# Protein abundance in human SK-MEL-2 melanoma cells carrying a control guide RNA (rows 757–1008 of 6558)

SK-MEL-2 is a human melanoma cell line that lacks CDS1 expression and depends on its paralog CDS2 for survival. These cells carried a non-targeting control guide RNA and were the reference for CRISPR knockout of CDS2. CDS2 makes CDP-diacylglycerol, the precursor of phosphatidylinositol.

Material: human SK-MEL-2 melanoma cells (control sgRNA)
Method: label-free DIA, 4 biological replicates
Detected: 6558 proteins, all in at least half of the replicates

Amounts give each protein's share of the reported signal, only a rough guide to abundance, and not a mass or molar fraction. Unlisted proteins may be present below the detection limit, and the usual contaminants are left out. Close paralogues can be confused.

Glucose-6-phosphate 1-dehydrogenase (G6PD) — 0.023%
Aspartate--tRNA ligase, cytoplasmic (DARS1) — 0.023%
Gamma-soluble NSF attachment protein (NAPG) — 0.023%
ERO1-like protein alpha (ERO1A) — 0.023%
Isoleucine--tRNA ligase, cytoplasmic (IARS1) — 0.023%
GrpE protein homolog 1, mitochondrial (GRPEL1) — 0.023%
Dolichyl-diphosphooligosaccharide--protein glycosyltransferase subunit STT3A (STT3A) — 0.023%
Thioredoxin domain-containing protein 12 (TXNDC12) — 0.023%
26S proteasome non-ATPase regulatory subunit 1 (PSMD1) — 0.023%
Perilipin-3 (PLIN3) — 0.023%
Coatomer subunit zeta-1 (COPZ1) — 0.023%
Peroxisomal multifunctional enzyme type 2 (HSD17B4) — 0.022%
Signal peptidase complex subunit 2 (SPCS2) — 0.022%
DAZ-associated protein 1 (DAZAP1) — 0.022%
Phosphopentomutase (PGM2) — 0.022%
Hypoxia up-regulated protein 1 (HYOU1) — 0.022%
Tyrosine--tRNA ligase, cytoplasmic (YARS1) — 0.022%
ADP-ribosylation factor-like protein 6-interacting protein 1 (ARL6IP1) — 0.022%
ATPase GET3 (GET3) — 0.022%
Replication protein A 32 kDa subunit (RPA2) — 0.022%
26S proteasome non-ATPase regulatory subunit 11 (PSMD11) — 0.022%
Proteasome subunit beta type-5 (PSMB5) — 0.022%
DNA damage-binding protein 1 (DDB1) — 0.022%
Ubiquitin-conjugating enzyme E2 L3 (UBE2L3) — 0.022%
Glutathione reductase, mitochondrial (GSR) — 0.022%
Protein RCC2 (RCC2) — 0.022%
Large proline-rich protein BAG6 (BAG6) — 0.022%
Isocitrate dehydrogenase [NAD] subunit alpha, mitochondrial (IDH3A) — 0.022%
Ras-related protein Rab-14 (RAB14) — 0.022%
Isocitrate dehydrogenase [NADP] cytoplasmic (IDH1) — 0.022%
Cysteine and histidine-rich domain-containing protein 1 (CHORDC1) — 0.022%
Ras-related protein Rab-6A (RAB6A) — 0.022%
RNA-binding protein 39 (RBM39) — 0.022%
Splicing factor 3A subunit 2 (SF3A2) — 0.022%
Macrophage-capping protein (CAPG) — 0.022%
Histone H1.4 (H1-4) — 0.022%
Integrin beta-1 (ITGB1) — 0.022%
Metastasis-associated protein MTA2 (MTA2) — 0.022%
Ras GTPase-activating protein-binding protein 2 (G3BP2) — 0.022%
Rab GDP dissociation inhibitor alpha (GDI1) — 0.022%
Glycogen phosphorylase, liver form (PYGL) — 0.022%
28 kDa heat- and acid-stable phosphoprotein (PDAP1) — 0.022%
Splicing factor 3A subunit 3 (SF3A3) — 0.022%
U5 small nuclear ribonucleoprotein 200 kDa helicase (SNRNP200) — 0.022%
AP-2 complex subunit beta (AP2B1/AP1B1) — 0.022%
Actin-like protein 6A (ACTL6A) — 0.022%
Tenascin (TNC) — 0.022%
Receptor expression-enhancing protein 5 (REEP5) — 0.022%
Electrogenic aspartate/glutamate antiporter SLC25A13, mitochondrial (SLC25A13) — 0.022%
Zyxin (ZYX) — 0.022%
Membrane-associated progesterone receptor component 2 (PGRMC2) — 0.022%
Pyruvate dehydrogenase E1 component subunit beta, mitochondrial (PDHB) — 0.022%
Activated RNA polymerase II transcriptional coactivator p15 (SUB1) — 0.022%
Cell cycle and apoptosis regulator protein 2 (CCAR2) — 0.021%
Apoptosis inhibitor 5 (API5) — 0.021%
Eukaryotic translation elongation factor 1 epsilon-1 (EEF1E1) — 0.021%
Deoxycytidine kinase (DCK) — 0.021%
Importin-4 (IPO4) — 0.021%
H/ACA ribonucleoprotein complex subunit 1 (GAR1) — 0.021%
Serine-threonine kinase receptor-associated protein (STRAP) — 0.021%
MICOS complex subunit MIC19 (CHCHD3) — 0.021%
Mitochondrial import inner membrane translocase subunit Tim13 (TIMM13) — 0.021%
Phenylalanine--tRNA ligase beta subunit (FARSB) — 0.021%
Enoyl-CoA hydratase, mitochondrial (ECHS1) — 0.021%
DnaJ homolog subfamily B member 1 (DNAJB1) — 0.021%
Unconventional myosin-Ic (MYO1C) — 0.021%
Dynactin subunit 2 (DCTN2) — 0.021%
Endoplasmic reticulum resident protein 44 (ERP44) — 0.021%
DnaJ homolog subfamily C member 8 (DNAJC8) — 0.021%
ADP-sugar pyrophosphatase (NUDT5) — 0.021%
Peptidyl-prolyl cis-trans isomerase-like 1 (PPIL1) — 0.021%
Splicing factor 3B subunit 1 (SF3B1) — 0.021%
DNA methyltransferase 1-associated protein 1 (DMAP1) — 0.021%
Ras-related protein Rab-11B (RAB11B) — 0.021%
Dynein light chain 1, cytoplasmic (DYNLL1) — 0.021%
FAS-associated factor 2 (FAF2) — 0.021%
Ribosome biogenesis regulatory protein homolog (RRS1) — 0.021%
ADP-ribosylation factor-like protein 1 (ARL1) — 0.021%
Nuclear pore complex protein Nup93 (NUP93) — 0.021%
Plastin-3 (PLS3) — 0.021%
Nucleolar complex protein 2 homolog (NOC2L) — 0.021%
RNA-splicing ligase RtcB homolog (RTCB) — 0.021%
High mobility group protein B3 (HMGB3) — 0.021%
26S proteasome non-ATPase regulatory subunit 3 (PSMD3) — 0.021%
cAMP-dependent protein kinase type II-alpha regulatory subunit (PRKAR2A) — 0.02%
Prefoldin subunit 6 (PFDN6) — 0.02%
Eukaryotic translation initiation factor 4 gamma 3 (EIF4G3/EIF4G1) — 0.02%
Oxygen-dependent coproporphyrinogen-III oxidase, mitochondrial (CPOX) — 0.02%
ATP-dependent RNA helicase DDX1 (DDX1) — 0.02%
Protein canopy homolog 2 (CNPY2) — 0.02%
Barrier-to-autointegration factor (BANF1) — 0.02%
Cleavage and polyadenylation specificity factor subunit 6 (CPSF6) — 0.02%
Early endosome antigen 1 (EEA1) — 0.02%
Dynamin-1-like protein (DNM1L) — 0.02%
Polypyrimidine tract-binding protein 2 (PTBP2) — 0.02%
Telomere-associated protein RIF1 (RIF1) — 0.02%
Thymidylate kinase (DTYMK) — 0.02%
Protein arginine N-methyltransferase 1 (PRMT1) — 0.02%
E3 SUMO-protein ligase RanBP2 (RANBP2) — 0.02%
ATP synthase F(0) complex subunit C1, mitochondrial (ATP5MC1/ATP5MC3/ATP5MC2) — 0.02%
Heterochromatin protein 1-binding protein 3 (HP1BP3) — 0.02%
Estradiol 17-beta-dehydrogenase 11 (HSD17B11) — 0.02%
Tetratricopeptide repeat protein 1 (TTC1) — 0.02%
UDP-glucose 6-dehydrogenase (UGDH) — 0.02%
ATP-dependent RNA helicase DDX39A (DDX39A) — 0.02%
Sideroflexin-3 (SFXN3) — 0.02%
Tyrosine-protein phosphatase non-receptor type 1 (PTPN1) — 0.02%
Spectrin beta chain, erythrocytic (SPTB/SPTBN1) — 0.02%
Pyruvate dehydrogenase E1 component subunit alpha, somatic form, mitochondrial (PDHA1) — 0.02%
Hydroxyacyl-coenzyme A dehydrogenase, mitochondrial (HADH) — 0.02%
Cytoplasmic dynein 1 light intermediate chain 1 (DYNC1LI1) — 0.02%
Eukaryotic translation initiation factor 4 gamma 2 (EIF4G2) — 0.02%
Melanoma antigen recognized by T-cells 1 (MLANA) — 0.02%
Cilia- and flagella-associated protein 20 (CFAP20) — 0.02%
SUMO-activating enzyme subunit 2 (UBA2) — 0.02%
ATP-dependent RNA helicase DDX18 (DDX18) — 0.02%
Charged multivesicular body protein 5 (CHMP5) — 0.02%
UMP-CMP kinase (CMPK1) — 0.02%
N-acetylglucosamine-6-sulfatase (GNS) — 0.02%
Translin (TSN) — 0.02%
Multifunctional procollagen lysine hydroxylase and glycosyltransferase LH3 (PLOD3) — 0.02%
Serine/threonine-protein phosphatase PGAM5, mitochondrial (PGAM5) — 0.02%
ATP-dependent RNA helicase DDX3X (DDX3X) — 0.02%
Dr1-associated corepressor (DRAP1) — 0.02%
RNA-binding protein 3 (RBM3) — 0.02%
Serine/threonine-protein phosphatase 4 catalytic subunit (PPP4C) — 0.02%
Membrane-associated progesterone receptor component 1 (PGRMC1) — 0.02%
2',3'-cyclic-nucleotide 3'-phosphodiesterase (CNP) — 0.02%
Poliovirus receptor (PVR) — 0.02%
Elongin-C (ELOC) — 0.019%
DnaJ homolog subfamily A member 3, mitochondrial (DNAJA3) — 0.019%
Leucine-rich repeat-containing protein 47 (LRRC47) — 0.019%
Bifunctional methylenetetrahydrofolate dehydrogenase/cyclohydrolase, mitochondrial (MTHFD2) — 0.019%
AMP deaminase 2 (AMPD2) — 0.019%
Serine/threonine-protein kinase PAK 2 (PAK2) — 0.019%
Calcium load-activated calcium channel (TMCO1) — 0.019%
Serine/arginine-rich splicing factor 9 (SRSF9) — 0.019%
ADP-ribosylation factor-like protein 8B (ARL8B) — 0.019%
Ribose-phosphate pyrophosphokinase 2 (PRPS2/PRPS1) — 0.019%
Delta-1-pyrroline-5-carboxylate synthase (ALDH18A1) — 0.019%
DNA replication licensing factor MCM7 (MCM7) — 0.019%
Transmembrane emp24 domain-containing protein 9 (TMED9) — 0.019%
General vesicular transport factor p115 (USO1) — 0.019%
Protein transport protein Sec24C (SEC24C) — 0.019%
26S proteasome regulatory subunit 6A (PSMC3) — 0.019%
Alpha-synuclein (SNCA) — 0.019%
ADP-ribosylation factor-like protein 6-interacting protein 4 (ARL6IP4) — 0.019%
EH domain-containing protein 4 (EHD4) — 0.019%
N-alpha-acetyltransferase 15, NatA auxiliary subunit (NAA15) — 0.019%
UTP--glucose-1-phosphate uridylyltransferase (UGP2) — 0.019%
Elongation factor Ts, mitochondrial (TSFM) — 0.019%
Guanine nucleotide-binding protein-like 3 (GNL3) — 0.019%
Tricarboxylate transport protein, mitochondrial (SLC25A1) — 0.019%
Uroporphyrinogen decarboxylase (UROD) — 0.019%
Zinc finger Ran-binding domain-containing protein 2 (ZRANB2) — 0.019%
Proteasome subunit beta type-3 (PSMB3) — 0.019%
AH receptor-interacting protein (AIP) — 0.019%
Coatomer subunit beta (COPB1) — 0.019%
Serine/threonine-protein phosphatase PP1-beta catalytic subunit (PPP1CB) — 0.019%
Paraspeckle component 1 (PSPC1) — 0.019%
La-related protein 1 (LARP1) — 0.019%
Lysosomal protective protein (CTSA) — 0.019%
Hsp70-binding protein 1 (HSPBP1) — 0.019%
Prefoldin subunit 5 (PFDN5) — 0.019%
Vitamin K epoxide reductase complex subunit 1 (VKORC1) — 0.019%
5'-3' exoribonuclease 2 (XRN2) — 0.019%
Myosin-14 (MYH14) — 0.019%
RNA transcription, translation and transport factor protein (RTRAF) — 0.019%
Small COPII coat GTPase SAR1B (SAR1B) — 0.019%
Melanoma-associated antigen B1 (MAGEB1) — 0.018%
Ras-related protein Rab-21 (RAB21) — 0.018%
14-3-3 protein eta (YWHAH) — 0.018%
Charged multivesicular body protein 4b (CHMP4B) — 0.018%
Aspartate aminotransferase, cytoplasmic (GOT1) — 0.018%
26S proteasome non-ATPase regulatory subunit 12 (PSMD12) — 0.018%
V-type proton ATPase subunit d 1 (ATP6V0D1) — 0.018%
Inositol-3-phosphate synthase 1 (ISYNA1) — 0.018%
WD repeat-containing protein 11 (WDR11) — 0.018%
Serine/threonine-protein kinase OSR1 (OXSR1) — 0.018%
Tumor protein D52 (TPD52) — 0.018%
Myeloid cell surface antigen CD33 (CD33) — 0.018%
Coiled-coil domain-containing protein 134 (CCDC134) — 0.018%
N-acetylneuraminate-9-phosphate synthase (NANS) — 0.018%
5'-nucleotidase (NT5E) — 0.018%
E3 ubiquitin-protein ligase CHIP (STUB1) — 0.018%
Lamina-associated polypeptide 2, isoform alpha (TMPO) — 0.018%
Flavin reductase (NADPH) (BLVRB) — 0.018%
PEST proteolytic signal-containing nuclear protein (PCNP) — 0.018%
Oligoribonuclease, mitochondrial (REXO2) — 0.018%
NADH-ubiquinone oxidoreductase 75 kDa subunit, mitochondrial (NDUFS1) — 0.018%
Protein kish-A (TMEM167A) — 0.018%
Exportin-1 (XPO1) — 0.018%
RNA-binding protein 14 (RBM14) — 0.018%
Ribosome biogenesis protein WDR12 (WDR12) — 0.018%
m7GpppX diphosphatase (DCPS) — 0.018%
Heterogeneous nuclear ribonucleoprotein U-like protein 2 (HNRNPUL2) — 0.018%
Mitochondrial fission 1 protein (FIS1) — 0.018%
Band 4.1-like protein 2 (EPB41L2) — 0.018%
Transcription elongation factor A protein 1 (TCEA1) — 0.018%
Jupiter microtubule associated homolog 2 (JPT2) — 0.018%
Coatomer subunit epsilon (COPE) — 0.018%
Phenylalanine--tRNA ligase alpha subunit (FARSA) — 0.018%
Sorting and assembly machinery component 50 homolog (SAMM50) — 0.018%
Serine/threonine-protein phosphatase PP1-alpha catalytic subunit (PPP1CA) — 0.018%
Platelet-activating factor acetylhydrolase IB subunit beta (PAFAH1B1) — 0.018%
Ras-related protein Rab-32 (RAB32) — 0.018%
CD166 antigen (ALCAM) — 0.018%
Dihydropyrimidinase-related protein 3 (DPYSL3) — 0.018%
Pre-mRNA-processing-splicing factor 8 (PRPF8) — 0.018%
DnaJ homolog subfamily A member 1 (DNAJA1) — 0.018%
Gamma-taxilin (TXLNG) — 0.018%
Hypoxanthine-guanine phosphoribosyltransferase (HPRT1) — 0.018%
Mitochondrial import inner membrane translocase subunit TIM50 (TIMM50) — 0.018%
Sorting nexin-8 (SNX8) — 0.018%
pre-rRNA 2'-O-ribose RNA methyltransferase FTSJ3 (FTSJ3) — 0.018%
Myosin phosphatase Rho-interacting protein (MPRIP) — 0.018%
Nucleoplasmin-3 (NPM3) — 0.018%
Signal recognition particle receptor subunit beta (SRPRB) — 0.018%
Saccharopine dehydrogenase-like oxidoreductase (SCCPDH) — 0.018%
Puromycin-sensitive aminopeptidase (NPEPPS) — 0.018%
Cleavage and polyadenylation specificity factor subunit 5 (NUDT21) — 0.018%
Peptidyl-prolyl cis-trans isomerase D (PPID) — 0.018%
Ubiquitin-like domain-containing CTD phosphatase 1 (UBLCP1) — 0.018%
Ubiquitin carboxyl-terminal hydrolase 14 (USP14) — 0.018%
Aminopeptidase B (RNPEP) — 0.017%
Nucleolar protein 16 (NOP16) — 0.017%
Cytosol aminopeptidase (LAP3) — 0.017%
Pinin (PNN) — 0.017%
Myb-binding protein 1A (MYBBP1A) — 0.017%
Pirin (PIR) — 0.017%
Protein TFG (TFG) — 0.017%
Myotubularin-related protein 11 (MTMR11) — 0.017%
Ubiquitin-related modifier 1 (URM1) — 0.017%
Very-long-chain enoyl-CoA reductase (TECR) — 0.017%
Signal transducer and activator of transcription 1-alpha/beta (STAT1) — 0.017%
Acyl-protein thioesterase 2 (LYPLA2) — 0.017%
Rho-related GTP-binding protein RhoC (RHOC) — 0.017%
PHD finger-like domain-containing protein 5A (PHF5A) — 0.017%
U6 snRNA-associated Sm-like protein LSm4 (LSM4) — 0.017%
F-actin-capping protein subunit alpha-2 (CAPZA2) — 0.017%
Nuclear cap-binding protein subunit 1 (NCBP1) — 0.017%
TBC1 domain family member 15 (TBC1D15) — 0.017%
Nuclear cap-binding protein subunit 2 (NCBP2) — 0.017%
Polyribonucleotide nucleotidyltransferase 1, mitochondrial (PNPT1) — 0.017%
Eukaryotic translation initiation factor 3 subunit M (EIF3M) — 0.017%
Rho guanine nucleotide exchange factor 1 (ARHGEF1) — 0.017%
Structural maintenance of chromosomes flexible hinge domain-containing protein 1 (SMCHD1) — 0.017%
Ubiquitin recognition factor in ER-associated degradation protein 1 (UFD1) — 0.017%
Coatomer subunit gamma-1 (COPG1) — 0.017%
Acyl-protein thioesterase 1 (LYPLA1) — 0.017%
RNA-binding protein FXR1 (FXR1/FXR2/FMR1) — 0.017%
Replication protein A 70 kDa DNA-binding subunit (RPA1) — 0.017%